Prominin-1 (Prom1), Mus musculus

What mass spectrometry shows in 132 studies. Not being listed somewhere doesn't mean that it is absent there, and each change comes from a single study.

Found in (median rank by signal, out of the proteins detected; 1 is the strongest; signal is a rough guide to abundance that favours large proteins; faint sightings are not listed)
  urine	#270 of 1300 (2 studies, 250 to 280)
  feces (microbial community with Mus musculus)	#240 of 750 (1 study)
  sperm	#660 of 4200 (3 studies, 460 to 990)
  colon epithelium (Mus musculus with Citrobacter rodentium)	#1000 of 6300 (1 study)
  neural retina	#1100 of 6200 (2 studies, 920 to 1200)
  forebrain	#1400 of 7600 (1 study)
  colon epithelial cells	#1200 of 5800 (4 studies, 1200 to 1800)
  retina	#1200 of 3800 (14 studies, middle half 850 to 1200)
  neural stem cells	#1500 of 6200 (2 studies, 840 to 2200)
  kidney (Mus musculus with Mouse kidney parvovirus)	#900 of 2100 (1 study)
  saliva	#1100 of 2700 (1 study)
  kidney	#1600 of 5100 (20 studies, middle half 1000 to 2600)
  mIMCD3 cells	#1700 of 5400 (1 study)
  kidney tubules	#1900 of 6100 (2 studies)
  brain endothelial cells	#1700 of 4900 (4 studies, 1000 to 3200)
  pancreatic cancer organoids	#1800 of 5100 (1 study)
  intestinal organoids	#1700 of 4600 (3 studies, 890 to 3000)
  pancreatic islets	#2600 of 8400 (3 studies, 1500 to 3400)
  renal proximal tubule cells	#1400 of 2000 (1 study)
  epididymal white adipose tissue	#2200 of 4600 (2 studies, 1600 to 2800)
  cerebral microvessels	#1600 of 2300 (1 study)
  glomerulus	#2200 of 4200 (3 studies, 1000 to 3400)
  prostate	#1900 of 3100 (2 studies)
  MIN6 cells	#2600 of 5600 (2 studies, 1500 to 3700)
  neocortex	#2500 of 5100 (1 study)
  granulosa cells	#2000 of 3200 (1 study)
  corpus callosum	#2500 of 5100 (2 studies, 2100 to 3000)
  embryo head	#3100 of 7400 (1 study)
  proximal colon	#2800 of 5900 (1 study)
  sublingual gland	#2400 of 3900 (1 study)
  pluripotent stem cells	#3200 of 7000 (1 study)
  intestinal epithelial cells	#3400 of 7300 (1 study)
  cerebral cortex	#3500 of 7500 (2 studies, 2900 to 4000)
  submandibular gland	#2500 of 3900 (1 study)
  bone marrow neutrophils	#2700 of 4100 (2 studies, 2600 to 2700)
  gastric epithelial cells	#2800 of 4400 (1 study)
  striatum	#3800 of 8300 (2 studies, 3500 to 4100)
  small intestine epithelium	#3200 of 4900 (1 study)
  prefrontal cortex	#3200 of 5100 (1 study)
  colon	#4300 of 8700 (2 studies, 3200 to 5400)
  hippocampus	#3900 of 7100 (4 studies, 2600 to 4100)
  liver	#3600 of 5700 (3 studies, 2000 to 6700)
  hypothalamus	#4000 of 7100 (2 studies, 3300 to 4700)
  cerebellum	#4000 of 6900 (1 study)
  head	#3700 of 5800 (1 study)
  large intestine	#4200 of 7300 (1 study)
  embryo	#3800 of 5700 (1 study)
  brain	#4200 of 6700 (10 studies, middle half 3400 to 4700)
  pancreas	#4400 of 7400 (2 studies)
  cortex	#4200 of 6700 (1 study)
  anterior presomitic mesoderm	#4800 of 7500 (1 study)
  somites	#4900 of 7500 (1 study)
  posterior presomitic mesoderm	#4900 of 7400 (1 study)
  lung	#5200 of 8200 (2 studies, 4100 to 6300)
  intestine	#5200 of 8000 (1 study)

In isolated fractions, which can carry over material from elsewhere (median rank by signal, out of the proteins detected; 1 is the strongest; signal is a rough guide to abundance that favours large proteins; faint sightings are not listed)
  testis, extracellular vesicles	#100 of 500 (1 study)
  retina photoreceptor segments, photoreceptor segments	#280 of 3000 (1 study)
  retina, membranes	#480 of 4200 (1 study)
  brain, extracellular vesicles	#490 of 3700 (1 study)
  kidney, extracted fraction	#440 of 2300 (1 study)
  brain, myelin	#370 of 1600 (1 study)
  adipocytes, extracellular vesicles	#510 of 1800 (1 study)
  brain and spinal cord, myelin	#840 of 4400 (1 study)
  dermal microvascular endothelial cells, extracellular vesicles	#960 of 3300 (1 study)
  brain endothelial cells, extracellular vesicles	#1300 of 4900 (1 study)
  cerebral cortex, synaptoneurosomes	#1800 of 8600 (1 study)

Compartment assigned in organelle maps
  plasma membrane	cortical neurons

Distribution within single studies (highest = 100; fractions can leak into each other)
  kidney 100, brain 79, liver 22
  kidney 100
  brain 100, kidney 94, liver 40

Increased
  splenic CD23+ B cells from mice, purified and stimulated in vitro; TLR9 ligand added vs none, in wild-type B cells stimulated with anti-IgM and anti-CD40: 1.7x (n=4)
  splenic CD23+ B cells from mice, purified and stimulated in vitro; TLR9 ligand added vs none, in Rock1 knockout B cells stimulated with anti-IgM and anti-CD40: 1.8x (n=4)
  brain of C57BL/6J mice; 4 weeks vs 1 week of age: 2.9x (n=9)
  isolated colonic epithelial cells of mice; epithelial Dhps deletion vs floxed control, both infected with Citrobacter rodentium: 5.5x (n=3)
  EpCAM+ colonic epithelial cells sorted from distal colon of C57BL/6 mice; wild-type C. rodentium-attached cells (6 dpi) vs uninfected: 2.2x (n=3)
  EpCAM+ colonic epithelial cells sorted from distal colon of C57BL/6 mice; CRM12 C. rodentium-attached cells (6 dpi) vs uninfected: 1.9x (n=3)
  EpCAM+ colonic epithelial cells sorted from distal colon of C57BL/6 mice; C. rodentium-attached vs non-attached cells, wild-type infection at 6 dpi: 1.7x (n=3)
  EpCAM+ colonic epithelial cells sorted from distal colon of C57BL/6 mice; C. rodentium-attached vs non-attached cells, CRM12 infection at 6 dpi: 1.5x (n=3)
  mouse embryonic stem cell-derived gastruloids; 72 h vs 0 h: 3.3x (n=3)
  mouse embryonic stem cell-derived gastruloids; 96 h vs 0 h: 3.1x (n=3)
  mouse embryonic stem cell-derived gastruloids; 120 h vs 0 h: 2.6x (n=3)
  neutrophils differentiated from mouse Hoxb8 cells for 4 days vs mouse Hoxb8 cell-derived progenitors, before differentiation; day 4 neutrophils vs day 0 progenitors, control cells: quantified only in d4 control (n=3)
  intestinal epithelial cells isolated from the colon of mice; wild-type Citrobacter rodentium infection vs uninfected: 1.5x (n=2)
  mini-gut organoids grown from mouse Lgr5+ intestinal stem cells in Matrigel; differentiated enterocyte-like state (Wnt inhibition with IWP-2) vs crypt-like state (Wnt stimulation with CHIR99021): 1.9x (n=3)
  mini-gut organoids grown in Matrigel from mouse Lgr5+ intestinal stem cells; differentiated (Wnt inhibition, IWP-2) vs crypt-like (Wnt stimulation, CHIR99021): 1.9x (n=3)
  kidney of C57BL/6J mice; 4 weeks vs 1 week of age: 1.9x (n=10)
  oocytes isolated from mouse ovaries; postnatal day 15 vs day 10: 3x (n=6)
  pancreatic islets of female mice; beta-cell Vps41 knockout vs floxed control: 2.1x (n=3)
  prostate tissue of mice; hormone pellet (8 weeks) vs untreated: 2x (n=7)

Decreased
  adipocyte-derived extracellular vesicles from epididymal white adipose tissue of male C57BL/6J mice, isolated by ultracentrifugation; obese vs lean mice, ultracentrifugation-isolated AdEVs: 11x (n=4)
  adipocyte-derived extracellular vesicles from epididymal white adipose tissue of male C57BL/6J mice, isolated by size-exclusion chromatography; obese vs lean mice, SEC-isolated AdEVs: 3.2x (n=4)
  FACS-sorted blood progenitor cells from mice; GATA-2 -77 enhancer mutant vs wild type: 11x (n=3)
  crude synaptic vesicle fraction from brains of mice; 10 months vs 1 month old, wild type: 2.6x (n=3)
  cultured mouse cells with mutant ZNG1 vs cultured mouse cells with wild-type ZNG1; ZNG1 mutant vs wild type, both with Beng50: 4.3x (n=4)
  kidney of adult male C57BL/6 mice; sepsis-associated acute kidney injury vs sepsis without kidney injury, both 24 h after LPS: 1.9x (n=6)
  SILAC heavy-labelled mouse MIN6 insulinoma cells; lean-mouse adipocyte EVs (ultracentrifugation) vs vehicle: 1.5x (n=4)
  oocyte-like cells (mini-oocytes) induced in culture from mouse embryonic stem cells vs fully grown oocytes collected from ovaries of mice; 4F mini-oocytes (day 21) vs in vivo fully grown oocytes: 1.6x (n=3)
  oocyte-like cells (mini-oocytes) induced in culture from mouse embryonic stem cells vs fully grown oocytes collected from ovaries of mice; 8F mini-oocytes (day 21) vs in vivo fully grown oocytes: 2.2x (n=3)
  retina of dark-reared C57BL/6J mice at about postnatal day 37; rd10 retinal degeneration vs wild type, both dark-reared: 1.7x (n=4)
  retinas of young adult C57BL/6J mice raised in the dark until P28 then in cyclic light; rd10 retinal degeneration vs wild type: quantified only in wild-type (n=6)
  retina of mice; Ddx41 KI/KI knock-in vs wild type: 1.6x (n=3)
  testes of adult mice; Mov10l1 conditional knockout vs littermate control: 2.9x (n=5)

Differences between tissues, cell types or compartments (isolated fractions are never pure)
  Mus musculus; isolated brain endothelial cells vs full brain tissue: 4.9x higher (n=4)
  Mus musculus; dorsal spinal cord vs dorsal root ganglia: 2x higher (n=6)
  Mus musculus; liver vs brain: 3.6x lower (n=2)
  Mus musculus; liver vs brain: 2.5x lower (n=2)
  Mus musculus; lung vs kidney: quantified only in kidney (n=3)
  mouse neural stem cells; nucleus vs cytosol: 1.5x higher (n=4)
  Mus musculus; outer nuclear layer vs photoreceptor segments, in control mice: 24x lower (n=6)